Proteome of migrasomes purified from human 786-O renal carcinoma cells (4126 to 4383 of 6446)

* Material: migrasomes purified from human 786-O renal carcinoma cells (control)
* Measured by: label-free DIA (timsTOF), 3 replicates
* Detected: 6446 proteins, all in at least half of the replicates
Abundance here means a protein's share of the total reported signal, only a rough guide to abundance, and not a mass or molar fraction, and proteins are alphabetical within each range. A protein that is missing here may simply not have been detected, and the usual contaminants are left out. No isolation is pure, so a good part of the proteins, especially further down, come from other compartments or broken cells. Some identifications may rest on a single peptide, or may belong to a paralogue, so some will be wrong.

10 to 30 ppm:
ABCA1: usual location: cell membrane and endosome; ABCA12: usual location: cytoplasmic vesicle and secretory vesicle membrane; ACY1: usual location: cytoplasm; ADO; AGO3: usual location: cytoplasm and p-body; AKAP8L: usual location: nucleus and pml body; ALAS1: usual location: mitochondrion; ALG8: usual location: endoplasmic reticulum; ALKBH7: usual location: mitochondrion; AMIGO2: usual location: cell membrane and nucleus; ANAPC5: usual location: nucleus and cytoplasm; ANKRD52; AP3S1: usual location: Golgi and cytoplasmic vesicle membrane.
ARHGAP12; ARHGEF12: usual location: cytoplasm and membrane; ARHGEF39: usual location: cell membrane; ARIH1: usual location: cytoplasm and nucleus; ARMC9: usual location: cytoplasm and cytoskeleton; ARMH3: usual location: Golgi and cytoplasm; ARMT1; ASCC1: usual location: nucleus; ATP11C: usual location: cell membrane and endoplasmic reticulum; BMPR1A: usual location: cell membrane and cell surface; BTAF1: usual location: nucleus; BYSL: usual location: cytoplasm and nucleus; C17orf75: usual location: Golgi and cytoplasmic vesicle.
C2CD5: usual location: cytoplasmic vesicle membrane and cytoplasm; CACNA1F: usual location: membrane; CAMSAP2: usual location: cytoplasm and cytoskeleton; CAPN7: usual location: nucleus; CDC26: usual location: nucleus; CDC5L: usual location: nucleus and cytoplasm; CDK16: usual location: cytoplasm and cytoplasmic vesicle; CDK2: usual location: cytoplasm and cytoskeleton; CELSR1: usual location: cell membrane; CEPT1: usual location: endoplasmic reticulum and nucleus; CHCHD2: usual location: nucleus and mitochondrion; CHCHD5: usual location: mitochondrion; CHPF: usual location: Golgi and cytoplasm.
CIAO2B: usual location: nucleus and cytoplasm; CLASP2: usual location: cytoplasm and cytoskeleton; CLTB: usual location: cytoplasmic vesicle membrane and membrane; CLTCL1: usual location: cytoplasmic vesicle membrane and membrane; CMTR1: usual location: nucleus; COQ3: usual location: mitochondrion; CPNE8; CTU1: usual location: cytoplasm; DCTN5: usual location: cytoplasm and cytoskeleton; DDX20: usual location: cytoplasm and nucleus; DDX27: usual location: nucleus and nucleolus; DDX41: usual location: nucleus and cytoplasm; DHRS9: usual location: microsome membrane and endoplasmic reticulum.
DHX29: usual location: cytoplasm; DIP2C; DLGAP5: usual location: nucleus and cytoplasm; DNMT1: usual location: nucleus; DPAGT1: usual location: endoplasmic reticulum; DPH6; DPP7: usual location: lysosome and cytoplasmic vesicle; ECD: usual location: cytoplasm and nucleus; EGLN1: usual location: cytoplasm and nucleus; EIF2B4: usual location: cytoplasm and cytosol; EIPR1: usual location: Golgi; ELFN2: usual location: membrane; ENOSF1: usual location: mitochondrion.
ENTPD6: usual location: Golgi and secreted; ENTR1: usual location: cytoplasm and early endosome; ERBB2: usual location: cell membrane and cell projection; ERO1B: usual location: endoplasmic reticulum; EXOSC2: usual location: cytoplasm and nucleus; EXOSC5: usual location: nucleus and nucleolus; EXT1: usual location: Golgi and endoplasmic reticulum; F10: usual location: secreted; FADS1: usual location: endoplasmic reticulum and mitochondrion; FAM20C: usual location: Golgi and secreted; FAM98B: usual location: nucleus and cytoplasm; FGFR1: usual location: cell membrane and nucleus; FLCN: usual location: lysosome and cytoplasm.
FOXRED1: usual location: mitochondrion; FUT11: usual location: endoplasmic reticulum; FUT8: usual location: Golgi; GCNT3: usual location: Golgi; GGA3: usual location: Golgi and endosome membrane; GIGYF2; GK/GK3: usual location: mitochondrion and nucleus; GLE1: usual location: nucleus and cytoplasm; GLT8D1: usual location: membrane; GOLGA4: usual location: cytoplasm and Golgi; GOSR1: usual location: Golgi; GPAA1: usual location: endoplasmic reticulum; GPC6: usual location: cell membrane and secreted.
GRAMD1A: usual location: endoplasmic reticulum and cell membrane; GSK3A; HABP4: usual location: nucleus and cytoplasm; HAUS3: usual location: cytoplasm and cytoskeleton; HEG1: usual location: cell membrane and cell junction; HGFAC: usual location: secreted; HGS: usual location: cytoplasm and early endosome membrane; HIGD1A: usual location: mitochondrion; HSP90AB4P: usual location: cytoplasm; IFI35: usual location: cytoplasm and nucleus; IFNGR1: usual location: cell membrane; IGF2BP3: usual location: nucleus and cytoplasm; IMUP: usual location: nucleus.
INPP1; INPP5B: usual location: cytoplasm and cytosol; ISCA2: usual location: mitochondrion; ITGAL: usual location: cell membrane; ITPR1: usual location: endoplasmic reticulum and cytoplasmic vesicle; JTB: usual location: membrane and mitochondrion; JUP: usual location: cell junction and adherens junction; KIF21A: usual location: cytoplasm and cytoskeleton; KIF22: usual location: nucleus and cytoplasm; LCMT1; LMBR1: usual location: membrane; LMF2: usual location: endoplasmic reticulum; LRCH1: usual location: cytoplasm.
LTN1: usual location: cytoplasm and cytosol; LYRM4: usual location: mitochondrion and nucleus; LZIC; MAN2B2: usual location: secreted; MANBA: usual location: lysosome; MARS2: usual location: mitochondrion; MEGF8: usual location: membrane; MGLL: usual location: cytoplasm and cytosol; MICAL1: usual location: cytoplasm and cytoskeleton; MKRN2: usual location: cytoplasm and nucleus; MMAA: usual location: mitochondrion and cytoplasm; MPV17: usual location: mitochondrion; MT-ND1: usual location: mitochondrion.
MTA2: usual location: nucleus; MTREX: usual location: nucleus and nucleoplasm; MYH11: usual location: melanosome; MYO18A: usual location: Golgi and cytoplasm; NAA40: usual location: cytoplasm and nucleus; NBAS: usual location: cytoplasm and endoplasmic reticulum; NBEAL2: usual location: endoplasmic reticulum; NBPF10: usual location: cytoplasm; NBR1: usual location: cytoplasm and cytoplasmic vesicle; NEU1: usual location: lysosome and cell membrane; NHERF2: usual location: endomembrane system and nucleus; NOL10: usual location: nucleus and nucleolus; NPDC1: usual location: membrane.
NR2C2AP: usual location: nucleus; NRBF2: usual location: nucleus and cytoplasm; NT5DC1; NUDT15; NUDT21: usual location: nucleus and cytoplasm; NUDT6: usual location: cytoplasm and nucleus; NXF1: usual location: nucleus and nucleoplasm; OGFRL1; OMA1: usual location: mitochondrion; PAFAH2: usual location: cytoplasm and membrane; PBK; PDE5A; PEG10: usual location: extracellular vesicle membrane and cytoplasm.
PEX16: usual location: peroxisome; PIEZO1: usual location: endoplasmic reticulum and cell membrane; PIP4P2: usual location: late endosome membrane and lysosome; PLA2G12A: usual location: secreted and cytoplasm; PLA2G15: usual location: lysosome and secreted; PLCG1: usual location: cell projection and lamellipodium; PLEKHB2: usual location: recycling endosome membrane; PLRG1: usual location: nucleus; PNN: usual location: nucleus and cell junction; PODXL: usual location: apical cell membrane and cell projection; POLE3: usual location: nucleus; POMP: usual location: cytoplasm and cytosol; PPIC: usual location: cytoplasm.
PRPF31: usual location: nucleus and cajal body; PRRC2A: usual location: cytoplasm and nucleus; PTPRC: usual location: cell membrane and membrane raft; R3HDM2: usual location: nucleus; RAB42: usual location: membrane; RAB4A: usual location: membrane and cytoplasm; RABL3; RBBP7: usual location: nucleus; RBCK1; RDH13: usual location: mitochondrion; RETREG2: usual location: endoplasmic reticulum; RHOBTB3: usual location: Golgi; RHOT1: usual location: mitochondrion.
RIOK1: usual location: cytoplasm and cytosol; RMC1: usual location: lysosome and late endosome membrane; RNF181; RNF24: usual location: Golgi; RNF31: usual location: cytoplasm; RPLP1; RRM2: usual location: cytoplasm and nucleus; RRP1B: usual location: nucleus and nucleolus; SAE1: usual location: nucleus; SAFB: usual location: nucleus; SCARB1: usual location: cell membrane and membrane; SCYL2: usual location: cytoplasmic vesicle and clathrin-coated vesicle; SDC4: usual location: membrane and secreted.
SFN: usual location: cytoplasm and nucleus; SFXN4: usual location: mitochondrion; SHANK3: usual location: cytoplasm and postsynaptic density; SHARPIN: usual location: cytoplasm and cytosol; SIPA1L3: usual location: apical cell membrane; SIRT3: usual location: mitochondrion; SLC15A4: usual location: lysosome and endosome membrane; SLC36A4: usual location: lysosome; SLC39A6: usual location: cell membrane and cell projection; SLC7A7: usual location: basolateral cell membrane; SLFN5; SMAP; SNAPIN: usual location: membrane and cytoplasm.
SNX14: usual location: lysosome and late endosome membrane; SNX33: usual location: cytoplasm and cytosol; SPR: usual location: cytoplasm; SRSF9: usual location: nucleus; STAT6: usual location: cytoplasm and nucleus; STK25: usual location: cytoplasm and Golgi; STK32C; STXBP4: usual location: cytoplasm; SUPT6H: usual location: nucleus; TENM2: usual location: cell membrane and presynaptic cell membrane; TENM4: usual location: cell membrane and cell projection; TFPI: usual location: secreted and microsome membrane; TGS1: usual location: cytoplasm and nucleus.
THOC3: usual location: nucleus; THRAP3: usual location: nucleus and nucleoplasm; TIAL1: usual location: nucleus and cytoplasm; TINAGL1: usual location: secreted; TMEM181: usual location: membrane; TMEM50A: usual location: membrane; TMEM70: usual location: mitochondrion; TMEM94: usual location: endoplasmic reticulum; TNFAIP3: usual location: cytoplasm and nucleus; TNFRSF9: usual location: cell membrane; TOM1L2; TRA2A: usual location: nucleus; TRADD: usual location: nucleus and cytoplasm.
TRAF3: usual location: cytoplasm and endosome; TRIM47: usual location: cytoplasm and nucleus; TRMT1: usual location: mitochondrion and nucleus; TRMT5: usual location: mitochondrion and nucleus; TRMT6: usual location: nucleus; TRMT61B: usual location: mitochondrion; TRPM7: usual location: cell membrane and cytoplasmic vesicle membrane; TTC21A; TUBGCP3: usual location: cytoplasm and cytoskeleton; UBA2: usual location: cytoplasm and nucleus; UBE4A: usual location: cytoplasm; UBE4B: usual location: cytoplasm and nucleus; UFL1: usual location: endoplasmic reticulum and cytoplasm.
UPRT: usual location: cytoplasm and nucleus; USP19: usual location: endoplasmic reticulum; USP32: usual location: Golgi; USP8: usual location: cytoplasm and nucleus; VPS11: usual location: endosome and late endosome membrane; VPS36: usual location: cytoplasm and endosome; WASF1: usual location: cytoplasm and cytoskeleton; WDR45: usual location: preautophagosomal structure and cytoplasm; WRNIP1: usual location: nucleus and cytoplasm; XIAP: usual location: cytoplasm and nucleus; ZNF326: usual location: nucleus.